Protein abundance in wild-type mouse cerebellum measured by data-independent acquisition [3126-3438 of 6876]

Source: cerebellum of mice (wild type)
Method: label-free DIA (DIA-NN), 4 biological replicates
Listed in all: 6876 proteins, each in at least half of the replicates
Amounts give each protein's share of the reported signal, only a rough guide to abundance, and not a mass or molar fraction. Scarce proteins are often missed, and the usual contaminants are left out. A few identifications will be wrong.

gene	protein name	share (ppm)
Hsf1	Heat shock factor protein 1	28
Cav1	Caveolin-1	28
Camsap2	Calmodulin-regulated spectrin-associated protein 2	28
Mef2d	Myocyte-specific enhancer factor 2D	28
Slc25a29	Mitochondrial basic amino acids transporter	28
Mrps16	Small ribosomal subunit protein bS16m	28
Dym	Dymeclin	28
Brk1	Protein BRICK1	28
Sdr39u1	Epimerase family protein SDR39U1	28
Cryzl1	Quinone oxidoreductase-like protein 1	28
Amdhd2	N-acetylglucosamine-6-phosphate deacetylase	28
Nos1ap	Carboxyl-terminal PDZ ligand of neuronal nitric oxide synthase protein	28
Ago2	Protein argonaute-2	28
Mrpl49	Large ribosomal subunit protein mL49	28
Commd3	COMM domain-containing protein 3	27
Scg2	Secretogranin-2	27
Mblac2	Acyl-coenzyme A thioesterase MBLAC2	27
Dpf3	Zinc finger protein DPF3	27
Gfpt1	Glutamine--fructose-6-phosphate aminotransferase [isomerizing] 1	27
Vps13d	Vacuolar protein sorting 13D	27
Borcs5	BLOC-1-related complex subunit 5	27
Lage3	EKC/KEOPS complex subunit Lage3	27
Clcn4	H(+)/Cl(-) exchange transporter 4	27
Rasa1	RAS p21 protein activator 1	27
Abraxas2	BRISC complex subunit Abraxas 2	27
Gbe1	1,4-alpha-glucan-branching enzyme	27
Sec23b	Protein transport protein Sec23B	27
Acsf3	Malonate--CoA ligase ACSF3, mitochondrial	27
Tbc1d10a	TBC1 domain family member 10A	27
Arxes1/Arxes2	Adipocyte-related X-chromosome expressed sequence 1	27
Znf148	Zinc finger protein 148	27
Frg1	Protein FRG1	27
Sdf2	Stromal cell-derived factor 2	27
Ocrl	Inositol polyphosphate 5-phosphatase OCRL	27
D17h6s53e	Uncharacterized protein C6orf47 homolog	27
Fam131b	Protein FAM131B	27
Ptk2	Focal adhesion kinase 1	27
Marchf5	E3 ubiquitin-protein ligase MARCHF5	27
Sec24d	Sec24-related gene family, member D (S. cerevisiae)	27
Adcyap1r1	Pituitary adenylate cyclase-activating polypeptide type I receptor	27
Rragc	Ras-related GTP-binding protein C	27
Cpsf2	Cleavage and polyadenylation specificity factor subunit 2	27
Prkag1	5'-AMP-activated protein kinase subunit gamma-1	27
Lcp1	Plastin-2	27
Slirp	SRA stem-loop-interacting RNA-binding protein, mitochondrial	27
Fam91a1	Protein FAM91A1	27
Cyld	Ubiquitin carboxyl-terminal hydrolase CYLD	27
Spata2	Spermatogenesis-associated protein 2	27
Apbb1	Amyloid beta precursor protein binding family B member 1	27
Tmed2	Transmembrane emp24 domain-containing protein 2	27
Clptm1	Putative lipid scramblase CLPTM1	27
Kyat3	Kynurenine--oxoglutarate transaminase 3	27
Znf638	Zinc finger protein 638	27
Vav3	Guanine nucleotide exchange factor VAV3	27
Arfgef1	Brefeldin A-inhibited guanine nucleotide-exchange protein 1	27
Mrpl14	Large ribosomal subunit protein uL14m	27
Serpina1a/Serpina1c	Alpha-1-antitrypsin 1-1	27
Asf1a	Histone chaperone ASF1A	27
Zfyve1	Zinc finger FYVE domain-containing protein 1	27
Ppp1r16b	Protein phosphatase 1 regulatory inhibitor subunit 16B	27
Naga	Alpha-N-acetylgalactosaminidase	27
Rgs3	Regulator of G-protein signaling 3	27
Ppp1r12c	Protein phosphatase 1 regulatory subunit 12C	27
Iws1	Protein IWS1 homolog	27
Crip2	Cysteine-rich protein 2	27
Ipo4	Importin-4	27
Aida	Axin interactor, dorsalization-associated protein	27
Amt	Aminomethyltransferase, mitochondrial	27
Chmp5	Charged multivesicular body protein 5	27
Tmed8	Protein TMED8	27
Fam98a	Protein FAM98A	27
Acot2	Acyl-coenzyme A thioesterase 2, mitochondrial	27
Osbpl6	Oxysterol-binding protein-related protein 6	27
Strip1	Striatin-interacting protein 1	27
Selenof	Selenoprotein F	27
Kcnip3	Calsenilin	26
Tex264	Testis-expressed protein 264 homolog	26
Arfgap3	ADP-ribosylation factor GTPase-activating protein 3	26
Ccdc136	Coiled-coil domain-containing protein 136	26
Cxxc5	CXXC-type zinc finger protein 5	26
Cep170b	Centrosomal protein of 170 kDa protein B	26
Clns1a	Methylosome subunit pICln	26
Ube2h	Ubiquitin-conjugating enzyme E2 H	26
Atg9a	Autophagy-related protein 9A	26
Map7d2	MAP7 domain-containing protein 2	26
Crot	Peroxisomal carnitine O-octanoyltransferase	26
Pex14	Peroxisomal membrane protein PEX14	26
Ubxn7	UBX domain-containing protein 7	26
Snx17	Sorting nexin-17	26
Trim46	Tripartite motif-containing protein 46	26
Cetn2	Centrin-2	26
Pcsk1n	ProSAAS	26
Nsun2	RNA cytosine C(5)-methyltransferase NSUN2	26
Rbsn	Rabenosyn-5	26
Stag2	Cohesin subunit SA-2	26
Coq6	Ubiquinone biosynthesis monooxygenase COQ6, mitochondrial	26
Magi1	Membrane-associated guanylate kinase, WW and PDZ domain-containing protein 1	26
Sestd1	SEC14 domain and spectrin repeat-containing protein 1	26
Wasf1	Actin-binding protein WASF1	26
Gucy1a1	Guanylate cyclase soluble subunit alpha-1	26
Vps18	Vacuolar protein sorting-associated protein 18 homolog	26
Rgs6	Regulator of G-protein signaling 6	26
Plcd1	1-phosphatidylinositol 4,5-bisphosphate phosphodiesterase delta-1	26
Lsm7	U6 snRNA-associated Sm-like protein LSm7	26
Dock10	Dedicator of cytokinesis protein 10	26
Nrf1	Nuclear respiratory factor 1	26
Rtf1	RNA polymerase-associated protein RTF1 homolog	26
Kcnab1	Voltage-gated potassium channel subunit beta-1	26
Katnal1	Katanin p60 ATPase-containing subunit A-like 1	26
Fip1l1	Pre-mRNA 3'-end-processing factor FIP1	26
Rae1	mRNA export factor	26
Sepsecs	O-phosphoseryl-tRNA(Sec) selenium transferase	26
Chchd2	Coiled-coil-helix-coiled-coil-helix domain-containing protein 2	26
Vps39	Vam6/Vps39-like protein	26
Slc25a42	Mitochondrial coenzyme A transporter SLC25A42	26
Arfgef3	Brefeldin A-inhibited guanine nucleotide-exchange protein 3	26
Lsm4	U6 snRNA-associated Sm-like protein LSm4	26
Max	Protein max	26
Tmem38a	Trimeric intracellular cation channel type A	26
Txn2	Thioredoxin, mitochondrial	26
Slc9a6	Sodium/hydrogen exchanger 6	26
Exoc2	Exocyst complex component 2	26
Cfap36	Cilia- and flagella-associated protein 36	26
Spg7	Mitochondrial inner membrane m-AAA protease component paraplegin	26
Ctcf	Transcriptional repressor CTCF	26
Yy1	Transcriptional repressor protein YY1	26
Gabarapl1	Gamma-aminobutyric acid receptor-associated protein-like 1	26
Dnajb14	DnaJ homolog subfamily B member 14	26
Ranbp9	Ran-binding protein 9	26
Hmgcs2	Hydroxymethylglutaryl-CoA synthase, mitochondrial	26
Samd14	Sterile alpha motif domain-containing protein 14	26
Rimoc1	RAB7A-interacting MON1-CCZ1 complex subunit 1	26
F8a1	40-kDa huntingtin-associated protein	26
Hectd4	HECT domain E3 ubiquitin protein ligase 4	26
Nmt2	Glycylpeptide N-tetradecanoyltransferase 2	26
Cstf1	Cleavage stimulation factor subunit 1	26
Pbx1	Pre-B-cell leukemia transcription factor 1	26
Stx4	Syntaxin-4	26
Dlgap3	Disks large-associated protein 3	26
Myo1b	Unconventional myosin-Ib	26
Pde1c	Dual specificity calcium/calmodulin-dependent 3',5'-cyclic nucleotide phosphodiesterase 1C	26
Emb	Embigin	26
Ppfia1	Ppfia1 protein	26
Polr2a	DNA-directed RNA polymerase II subunit RPB1	26
Pdcl	Phosducin-like protein	26
Osbpl2	Oxysterol-binding protein-related protein 2	26
Agt	Angiotensinogen	26
Commd10	COMM domain-containing protein 10	26
Chp1	Calcineurin B homologous protein 1	26
Kcnd3	A-type voltage-gated potassium channel KCND3	26
Ap1s2	AP-1 complex subunit sigma-2	26
Wdr5	WD repeat-containing protein 5	26
Hdac2	Histone deacetylase 2	26
Mrps5	Small ribosomal subunit protein uS5m	26
Tomm40l	Mitochondrial import receptor subunit TOM40B	26
Tmem200b	Transmembrane protein 200B	26
Mrps23	Small ribosomal subunit protein mS23	26
Mtmr1	Phosphatidylinositol-3-phosphate phosphatase MTMR1	26
Bnip1	Vesicle transport protein SEC20	26
Csnk1g2/Csnk1g3	Casein kinase I isoform gamma-2	25
Dis3l2	DIS3-like exonuclease 2	25
Gipc1	PDZ domain-containing protein GIPC1	25
Asph	Aspartyl/asparaginyl beta-hydroxylase	25
Cnst	Consortin	25
Dip2a	Disco-interacting protein 2 homolog A	25
Ankmy2	Ankyrin repeat and MYND domain-containing protein 2	25
Arhgef12	Rho guanine nucleotide exchange factor 12	25
Nt5dc2	5'-nucleotidase domain-containing 2	25
Cbx6	Chromobox protein homolog 6	25
Ppie	Peptidyl-prolyl cis-trans isomerase E	25
Tdrp	Testis development-related protein	25
Tbc1d17	TBC1 domain family member 17	25
Ccdc22	Coiled-coil domain-containing protein 22	25
Tmod1	Tropomodulin-1	25
Mrps33	Small ribosomal subunit protein mS33	25
Psme3	Proteasome activator complex subunit 3	25
Tkfc	Triokinase/FMN cyclase	25
Thoc5	THO complex subunit 5 homolog	25
Acbd6	Acyl-CoA-binding domain-containing protein 6	25
Gnpda2	Glucosamine-6-phosphate deaminase 2	25
Memo1	Protein MEMO1	25
Acad12	Acyl-Coenzyme A dehydrogenase family, member 12	25
Mapk8ip3	C-Jun-amino-terminal kinase-interacting protein 3	25
Mrps28	Small ribosomal subunit protein bS1m	25
Nop16	Nucleolar protein 16	25
Gfer	FAD-linked sulfhydryl oxidase ALR	25
Drg1	Developmentally-regulated GTP-binding protein 1	25
Rbm26	RNA-binding protein 26	25
Rab30	Ras-related protein Rab-30	25
Cacna1g	Voltage-dependent T-type calcium channel subunit alpha	25
Plch2	1-phosphatidylinositol 4,5-bisphosphate phosphodiesterase eta-2	25
Scaf4	SR-related and CTD-associated factor 4	25
Rab3gap1	Rab3 GTPase-activating protein catalytic subunit	25
Gldc	Glycine dehydrogenase (decarboxylating), mitochondrial	25
Naa25	N-alpha-acetyltransferase 25, NatB auxiliary subunit	25
Usp47	Ubiquitin carboxyl-terminal hydrolase 47	25
Pnpla8	Calcium-independent phospholipase A2-gamma	25
Stxbp3	Syntaxin-binding protein 3	25
Ppp4r3a	Serine/threonine-protein phosphatase 4 regulatory subunit 3A	25
Ap1s1	AP-1 complex subunit sigma-1A	25
Glrx5	Glutaredoxin-related protein 5, mitochondrial	25
Jph3	Junctophilin-3	25
Ccsap	Centriole, cilia and spindle-associated protein	25
Papola	Poly(A) polymerase alpha	25
Vps33b	Vacuolar protein sorting-associated protein 33B	25
Isy1	Pre-mRNA-splicing factor ISY1 homolog	25
Nid2	Nidogen-2	25
Anxa4	Annexin A4	25
Ndc1	Nucleoporin NDC1	25
Trim67	Tripartite motif-containing protein 67	25
Smarcd1	SWI/SNF-related matrix-associated actin-dependent regulator of chromatin subfamily D member 1	25
Gopc	Golgi-associated PDZ and coiled-coil motif-containing protein	25
Ap3m1	AP-3 complex subunit mu-1	25
Ptprm	Receptor-type tyrosine-protein phosphatase mu	25
Pik3c3	Phosphatidylinositol 3-kinase catalytic subunit type 3	25
Cstf2t	Cleavage stimulation factor subunit 2 tau variant	25
Lsm1	U6 snRNA-associated Sm-like protein LSm1	25
Taok3	Serine/threonine-protein kinase TAO3	25
Mnat1	CDK-activating kinase assembly factor MAT1	25
Atg4b	Cysteine protease ATG4B	25
Stx5	Syntaxin-5	25
Adgrl1	Adhesion G protein-coupled receptor L1	25
Raph1	Ras association (RalGDS/AF-6) and pleckstrin homology domains 1	25
Akt1s1	Proline-rich AKT1 substrate 1	25
Hectd1	E3 ubiquitin-protein ligase HECTD1	25
Selenoo	Protein adenylyltransferase SelO, mitochondrial	25
Wipf3	WAS/WASL-interacting protein family member 3	25
Pla2g7	Platelet-activating factor acetylhydrolase	25
As3mt	Arsenite methyltransferase	25
Ndufaf5	Arginine-hydroxylase NDUFAF5, mitochondrial	25
Tbc1d13	TBC1 domain family member 13	25
Grik2	Glutamate receptor ionotropic, kainate 2	25
Gprin3	G protein-regulated inducer of neurite outgrowth 3	25
Pfdn5	Prefoldin subunit 5	25
Dffa	DNA fragmentation factor subunit alpha	25
Camlg	Guided entry of tail-anchored proteins factor CAMLG	25
Tomm34	Mitochondrial import receptor subunit TOM34	25
Vcpip1	Deubiquitinating protein VCPIP1	25
Cuedc2	CUE domain-containing protein 2	25
Fgd3	FYVE, RhoGEF and PH domain-containing protein 3	24
Atpaf1	ATP synthase mitochondrial F1 complex assembly factor 1	24
Ccdc93	Coiled-coil domain-containing protein 93	24
Ppat	Amidophosphoribosyltransferase	24
Luc7l	Putative RNA-binding protein Luc7-like 1	24
Acy3	N-acyl-aromatic-L-amino acid amidohydrolase (carboxylate-forming)	24
Sec11c	Signal peptidase complex catalytic subunit SEC11C	24
Shf	SH2 domain-containing adapter protein F	24
Exph5	Exophilin-5	24
Dhx30	ATP-dependent RNA helicase DHX30	24
Ppig	Peptidyl-prolyl cis-trans isomerase G	24
Pcdh9	Protocadherin 9	24
Taco1	Translational activator of cytochrome c oxidase 1	24
Pag1	Phosphoprotein associated with glycosphingolipid-enriched microdomains 1	24
Pdlim5	PDZ and LIM domain protein 5	24
Sh3bgrl2	SH3 domain-binding glutamic acid-rich-like protein 2	24
Ttc9b	Tetratricopeptide repeat protein 9B	24
Pomgnt2	Protein O-linked-mannose beta-1,4-N-acetylglucosaminyltransferase 2	24
Armc8	Armadillo repeat-containing protein 8	24
Cdc23	Cell division cycle protein 23 homolog	24
Larp7	La-related protein 7	24
Slc12a9	Solute carrier family 12 member 9	24
Srpk2	SRSF protein kinase 2	24
Acp6	Lysophosphatidic acid phosphatase type 6	24
Mfsd6	Major facilitator superfamily domain-containing protein 6	24
Prmt8	Protein arginine N-methyltransferase 8	24
Phkg1	Phosphorylase b kinase gamma catalytic chain, skeletal muscle/heart isoform	24
Carm1	Histone-arginine methyltransferase CARM1	24
Tanc1	Protein TANC1	24
Nagk	N-acetyl-D-glucosamine kinase	24
Mfap1a/Mfap1b	Microfibrillar-associated protein 1A	24
Flnb	Filamin-B	24
Hdhd5	Haloacid dehalogenase-like hydrolase domain-containing 5	24
Ttc1	Tetratricopeptide repeat protein 1	24
Cluh	Clustered mitochondria protein homolog	24
Scyl1	N-terminal kinase-like protein	24
Olfm3	Noelin-3	24
Trmu	Mitochondrial tRNA-specific 2-thiouridylase 1	24
Phc2	Polyhomeotic-like protein 2	24
Washc1	WASH complex subunit 1	24
Poldip2	Polymerase delta-interacting protein 2	24
Xab2	Pre-mRNA-splicing factor SYF1	24
Ndufa3	NADH dehydrogenase [ubiquinone] 1 alpha subcomplex subunit 3	24
Morf4l2	Mortality factor 4-like protein 2	24
Fsd1l	FSD1-like protein	24
Ufsp2	Ufm1-specific protease 2	24
Wdr48	WD repeat-containing protein 48	24
Pcmtd1	Protein-L-isoaspartate O-methyltransferase domain-containing protein 1	24
Nudt9	ADP-ribose pyrophosphatase, mitochondrial	24
Xpo5	Exportin-5	24
Pdp1	[Pyruvate dehydrogenase [acetyl-transferring]]-phosphatase 1, mitochondrial	24
Cnnm1	Metal transporter CNNM1	24
Ddrgk1	DDRGK domain-containing protein 1	24
Stk25	Serine/threonine-protein kinase 25	24
Uap1l1	UDP-N-acetylhexosamine pyrophosphorylase-like protein 1	24
Dennd10	DENN domain-containing protein 10	24
Znf428	Zinc finger protein 428	24
Mrpl1	Large ribosomal subunit protein uL1m	24
Cbx8	Chromobox protein homolog 8	24
Zc3h15	Zinc finger CCCH domain-containing protein 15	24
Ero1a	ERO1-like protein alpha	24
Eif4enif1	Eukaryotic translation initiation factor 4E transporter	24
Pan2	PAN2-PAN3 deadenylation complex catalytic subunit Pan2	24
Cers2	Ceramide synthase 2	24
Nap1l1	Nucleosome assembly protein 1-like 1	24
Brd4	Bromodomain-containing protein 4	24
Ash2l	Set1/Ash2 histone methyltransferase complex subunit ASH2	24
Pdk1	[Pyruvate dehydrogenase (acetyl-transferring)] kinase isozyme 1, mitochondrial	24
Nfyc	Nuclear transcription factor Y subunit gamma	24
Ndufaf3	NADH dehydrogenase [ubiquinone] 1 alpha subcomplex assembly factor 3	24
Pik3r4	Phosphoinositide 3-kinase regulatory subunit 4	24
Pnpt1	Polyribonucleotide nucleotidyltransferase 1, mitochondrial	24
Nhp2	H/ACA ribonucleoprotein complex subunit 2	24
Tp53bp1	TP53-binding protein 1	24